## GFRA1 – GDNF family receptor alpha-1, Homo sapiens

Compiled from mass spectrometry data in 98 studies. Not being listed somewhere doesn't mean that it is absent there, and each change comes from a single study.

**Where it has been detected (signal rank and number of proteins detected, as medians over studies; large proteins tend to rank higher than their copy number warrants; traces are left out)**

- midbrain organoids — rank 710 of 6300 (1 study)
- mammary epithelial and breast cancer cell lines — rank 850 of 4300 (1 study)
- ACHN cells — rank 770 of 3400 (1 study)
- urine — rank 750 of 2100 (2 studies, 520 to 980)
- 3D bone model — rank 1100 of 3300 (1 study)
- Caki-1 cells — rank 1100 of 3400 (1 study)
- 786-O cells — rank 960 of 2200 (1 study)
- MCF7 cells — rank 1500 of 4600 (21 studies, middle half 920 to 2100)
- U251 cells — rank 1700 of 4500 (2 studies, 1600 to 1800)
- MRC-5 cells — rank 2000 of 5900 (1 study)
- HMC3 cells — rank 2400 of 8200 (1 study)
- C-28/I2 cells — rank 1600 of 3800 (1 study)
- ARPE-19 cells — rank 2500 of 8300 (1 study)
- induced neurons — rank 2300 of 6700 (4 studies, 750 to 5100)
- RCC4 cells — rank 2600 of 6300 (1 study)
- MRC-5 cells (Homo sapiens with Simian adenovirus Y25 with Severe acute respiratory syndrome coronavirus 2) — rank 2700 of 5900 (1 study)
- iPSC-derived neural cells — rank 3200 of 8300 (1 study)
- iPSC-derived neurons — rank 3000 of 7400 (4 studies, 1400 to 5100)
- iPSC-derived astrocytes — rank 2900 of 6000 (2 studies, 1500 to 4300)
- cortical organoids — rank 2700 of 4900 (1 study)
- Jurkat cells — rank 3500 of 7500 (3 studies, 2700 to 4800)
- proximal tubular epithelial cells — rank 3400 of 6400 (1 study)
- fibroblasts — rank 3800 of 7600 (1 study)
- foreskin fibroblasts — rank 3900 of 7200 (1 study)
- kidney tubular epithelial cells — rank 4400 of 9200 (1 study)
- dermal fibroblasts — rank 3900 of 7100 (2 studies, 2700 to 5000)
- iPSC-derived neuronal cells — rank 4000 of 7600 (1 study)
- anterior lens capsule — rank 3400 of 5500 (1 study)
- DKFZ-BT66 cells — rank 3500 of 5700 (1 study)
- cerebral organoids — rank 3300 of 4700 (1 study)
- renal proximal tubular epithelial cells (Homo sapiens with BK polyomavirus) — rank 4100 of 7500 (1 study)
- KG-1a cells — rank 3700 of 6000 (1 study)
- IMR-90 cells — rank 4200 of 7500 (1 study)
- retinal pigment epithelium — rank 4200 of 7100 (1 study)
- iPSC-derived astrocytes (Homo sapiens with JC polyomavirus) — rank 4400 of 7600 (1 study)
- renal proximal tubular epithelial cells — rank 4400 of 7500 (1 study)
- 1BR3-hTERT cells — rank 4400 of 7400 (1 study)
- LX-2 cells — rank 4500 of 7300 (2 studies, 4400 to 4500)
- SNU-423 cells — rank 4400 of 6600 (1 study)
- iPSC-derived midbrain dopaminergic neurons — rank 4600 of 6800 (2 studies, 4300 to 4900)
- BT-549 cells — rank 4800 of 7500 (1 study)
- COR-L24 cells — rank 5300 of 8500 (1 study)
- lentoid bodies — rank 5900 of 8700 (1 study)
- embryoid bodies — rank 6000 of 9000 (1 study)
- iPSC-derived cardiomyocytes — rank 7300 of 11000 (1 study)

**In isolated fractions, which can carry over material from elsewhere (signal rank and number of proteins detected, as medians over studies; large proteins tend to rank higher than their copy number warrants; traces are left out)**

- iPSC-derived astrocytes, culture medium — rank 210 of 3100 (1 study)
- MCF-7 cells, extracellular vesicles — rank 190 of 1500 (2 studies, 98 to 280)
- LN-308 cells, culture medium — rank 170 of 1100 (1 study)
- MCF-7 cells, culture medium — rank 140 of 580 (1 study)
- HF-TERT fibroblasts, cell surface (Homo sapiens with human cytomegalovirus) — rank 300 of 1700 (1 study)
- ARPE-19 cells, early endosomes — rank 680 of 2600 (1 study)
- KG-1a cells, SMA-resistant membranes — rank 690 of 2700 (1 study)
- NGP cells, plasma membrane — rank 1500 of 5500 (1 study)

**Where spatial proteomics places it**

- plasma membrane — SGBS adipocytes
- endoplasmic reticulum (UniProt gives cell membrane and Golgi) — iNeurons

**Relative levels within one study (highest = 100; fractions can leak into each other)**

- kidney cancer cell lines 100, soft tissue cancer cell lines 93, liver cancer cell lines 51, pleura cancer cell lines 41, down to stomach cancer cell lines 11
- MCF7 cells 100, LCC2 cells 27, HCC1187 cells 24, HCC70 cells 16, down to SK-BR-3 cells 10
- MCF7 cells 100, CAL-51 cells 13, HCC38 cells 9, MDA-MB-157 cells 7, down to HCC1419 cells 6
- PH5CH hepatocytes 100, SNU-182 cells 40, HLE cells 4
- MCF7 cells 100, Jurkat cells 18
- PH5CH cells 100, PH5CH-LTm cells 82, PH5CM-LTb1 cells 77, SNU-182 cells 41, down to HLE cells 4

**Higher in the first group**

- day 43 vs day 0 of differentiation [human cerebral organoids derived from stem cells]: 1.6x (n=4)
- day 70 vs day 0 of differentiation [human cerebral organoids derived from stem cells]: 2.9x (n=4)
- day 120 vs day 0 of differentiation [human cerebral organoids derived from stem cells]: 2.1x (n=4)
- 14 days of differentiation (PBS) vs undifferentiated [human neural stem cells differentiated in culture for 14 days vs human neural stem cells in culture]: 4.9x (n=3)
- embryoid bodies vs iPSCs [embryoid bodies differentiated from human hi12 iPSCs vs human hi12 induced pluripotent stem cells]: 2x (n=3)
- embryoid body differentiation vs undifferentiated stem cells [embryoid bodies differentiated from human H9 embryonic stem cells vs human H9 embryonic stem cells]: 2.9x (n=3)
- DMAG-17 (3 days) vs untreated [proliferative early-passage human IMR90 lung fibroblasts]: 2.4x (n=3)
- Ngn2-induced neurons (18 days) vs hiPSCs [human hiPSC-derived Ngn2-induced neurons vs human hiPSCs]: 6.7x (n=2)
- differentiation time point 10 vs time point 1 [human iPSC-derived NGN2-induced glutamatergic neurons]: 10x (n=2)
- day 1 vs day 0 of neuronal differentiation [H9 human embryonic stem cells differentiating into induced neurons by NGN2 induction]: 1.4x (n=2)
- day 6 vs day 0 of neuronal differentiation [H9 human embryonic stem cells differentiating into induced neurons by NGN2 induction]: 1.4x (n=2)
- day 8 vs day 0 of neuronal differentiation [H9 human embryonic stem cells differentiating into induced neurons by NGN2 induction]: 2.5x (n=2)
- day 10 vs day 0 of neuronal differentiation [H9 human embryonic stem cells differentiating into induced neurons by NGN2 induction]: 2.5x (n=2)
- day 12 vs day 0 of neuronal differentiation [H9 human embryonic stem cells differentiating into induced neurons by NGN2 induction]: 2.1x (n=2)
- 9 days of differentiation vs undifferentiated iPSCs [human iPSC-derived NGN2-induced glial-free excitatory neurons (igNeurons) differentiated from iPSCs]: quantified only in Day 9 (n=3)
- day 40 neurons vs undifferentiated iPSCs [human iPSC-derived NGN2-induced glial-free excitatory neurons (igNeurons) differentiated from iPSCs]: quantified only in Day 40 (n=3)
- day 7 of neuronal induction vs undifferentiated iPSCs [human iPSC-derived cells carrying doxycycline-inducible NGN2, cultured feeder-free]: 7.8x (n=3)
- day 14 of neuronal induction vs undifferentiated iPSCs [human iPSC-derived cells carrying doxycycline-inducible NGN2, cultured feeder-free]: 6.6x (n=3)
- day 3 of neuronal differentiation vs undifferentiated iPSCs [human KOLF2.1J iPSCs differentiated into neurons in culture]: 1900x (n=5)
- day 7 of neuronal differentiation vs undifferentiated iPSCs [human KOLF2.1J iPSCs differentiated into neurons in culture]: 2900x (n=5)
- day 10 of neuronal differentiation vs undifferentiated iPSCs [human KOLF2.1J iPSCs differentiated into neurons in culture]: 1500x (n=5)
- day 14 of neuronal differentiation vs undifferentiated iPSCs [human KOLF2.1J iPSCs differentiated into neurons in culture]: 960x (n=5); this study has 2 more such comparisons
- day 5 vs day 0 of doxycycline-induced NGN3 differentiation [human NGN3-inducible iPSC-derived neurons (NGN3m line) differentiated in culture]: quantified only in Day 5 (n=3)
- day 5 vs day 3 of doxycycline-induced NGN3 differentiation [human NGN3-inducible iPSC-derived neurons (NGN3m line) differentiated in culture]: 12x (n=3)
- day 15 of differentiation vs day 0, wild type [human LUHMES cells differentiated towards neurons in culture]: 10x (n=3)
- differentiation time point 10 vs time point 1 [human iPSC-derived patterned motor neurons]: 10x (n=2)
- TGFb1 (20 ng/ml, 5 h) vs untreated, both with control siRNA [conditioned medium of immortalized Duchenne muscular dystrophy human myotubes]: 2.6x (n=3)
- TGFb1 (20 ng/ml, 5 h) vs untreated, both with SETDB1 knockdown [conditioned medium of immortalized Duchenne muscular dystrophy human myotubes]: 2.6x (n=3)
- 48 h after enzymatic dissociation vs undissociated monolayer [human induced pluripotent stem cell-derived retinal pigment epithelium monolayers]: 2.9x (n=3)
- synovial sarcoma vs undifferentiated pleomorphic sarcoma [formalin-fixed paraffin-embedded soft tissue sarcoma tumours from patients]: 2.6x (n=8)
- CKD stage 5 vs CKD stage 1 [urine of adult people]: 2.9x (n=9)

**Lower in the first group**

- 20 µM E2 vs untreated [human BT474 breast cancer cells]: 5.8x (n=4)
- HCMV lacking UL148 and UL148D vs wild-type HCMV [cell surface of human HF-TERT fibroblasts infected with HCMV for 72 h]: 1.9x (n=2)
- replicative senescent vs proliferative [NP-40-soluble fraction of human IMR90 lung fibroblasts]: 1.6x (n=4)
- replicative senescent vs proliferative, both ATP-supplemented [NP-40-soluble fraction of human IMR90 lung fibroblasts]: 2.3x (n=4)
- replicative senescent vs proliferative [total lysate of human IMR90 lung fibroblasts]: 1.8x (n=4)
- iPSC 201B7 vs parental dermal fibroblasts [human induced pluripotent stem cells 201B7 vs human dermal fibroblasts HDF1388 in culture]: quantified only in Fibroblasts (n=3)
- erdafitinib-resistant vs parental [human JMSU1 bladder cancer cells]: quantified only in parental (n=3)
- FGF2 (24 h) vs control [human MCF-7 breast cancer cells]: 2.1x (n=3)
- FGF4 (24 h) vs control [human MCF-7 breast cancer cells]: 2.5x (n=3)
- STARD7 shRNA knockdown vs control shRNA [human MCF7 breast cancer cells]: 2.8x (n=3)
- long-term estrogen-deprived (LTED) vs parental, both serum-starved and unstimulated [human MCF7 breast cancer cells]: 2.3x (n=3)
- tamoxifen-resistant (TAMR) vs parental, both serum-starved and unstimulated [human MCF7 breast cancer cells]: 4.1x (n=3)
- long-term estrogen-deprived (LTED) cells in their own estrogen-free medium vs parental cells in normal medium [human MCF7 breast cancer cells]: 2.7x (n=3)
- tamoxifen-resistant (TAMR) cells with 4-hydroxytamoxifen vs parental cells in normal medium [human MCF7 breast cancer cells]: 2.4x (n=3)
- long-term estrogen deprivation vs parental regular medium [human MCF7 breast cancer cells]: 2x (n=3)
- fulvestrant (15 days) vs untreated [human MCF7 breast cancer cells]: quantified only in control (n=3)
- temozolomide for 10 days vs untreated [human U251 glioblastoma cells under continuous temozolomide treatment]: 1.7x (n=5)
- temozolomide for 13 days vs untreated [human U251 glioblastoma cells under continuous temozolomide treatment]: 1.7x (n=5)
- TBXT-inhibiting DARPin D4 vs control DARPin E3_5, both with non-targeting sgRNA [human UM-Chor1 chordoma cells expressing Cas9]: quantified only in control (n=3)
- TBXT-inhibiting DARPin D4 vs control DARPin E3_5, both with IGFBP3 knockout [human UM-Chor1 chordoma cells expressing Cas9]: quantified only in IGFBP3 KO (n=3)

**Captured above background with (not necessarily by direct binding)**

- biotinylated glycoproteins vs non-biotinylated background, parental cells [cell surface of human 293T cells]: quantified only in PAR surface (n=4)
- Flag-VHL pull-down vs control pull-down [anti-FLAG pull-downs from human RCC4 cells]: quantified only in Flag-VHL (n=3)

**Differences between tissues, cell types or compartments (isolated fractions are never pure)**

- HLE cells vs PH5CH hepatocytes [Homo sapiens]: 24x lower (n=3)
- MCF-7 vs HEK293 cells [Homo sapiens]: 19x higher (n=3)